**SPART (Spartin) in Bos taurus [A0JNJ3]**

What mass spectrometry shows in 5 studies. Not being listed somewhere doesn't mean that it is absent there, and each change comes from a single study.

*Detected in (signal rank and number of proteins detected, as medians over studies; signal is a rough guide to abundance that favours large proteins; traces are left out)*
• testis [#1100 of 4400 (1 study)]
• kidney [#1800 of 5200 (1 study)]
• anterior pituitary [#2300 of 3800 (1 study)]
• arcuate nucleus [#2800 of 4300 (1 study)]

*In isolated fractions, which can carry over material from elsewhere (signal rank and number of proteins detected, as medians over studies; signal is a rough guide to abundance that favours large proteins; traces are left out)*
• lens cortex, insoluble fraction [#200 of 1200 (1 study)]

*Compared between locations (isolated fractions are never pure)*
• outer cortex region 2 vs inner cortex [insoluble fraction of lens cortex fiber cells from bovine lenses]: 17-fold higher (n=4)